**Vitis vinifera VIT_00s0317g00130 (60S ribosomal protein L35)**

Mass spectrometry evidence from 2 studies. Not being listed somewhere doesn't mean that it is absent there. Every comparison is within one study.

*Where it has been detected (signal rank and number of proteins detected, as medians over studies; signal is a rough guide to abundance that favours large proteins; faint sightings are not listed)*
berry skin (Vitis vinifera with Vitis berlandieri with Vitis riparia); rank 480 of 1000 (1 study)
leaf petiole (Vitis vinifera with Grapevine red blotch virus); rank 1100 of 4000 (1 study)
leaf petiole; rank 1300 of 3900 (1 study)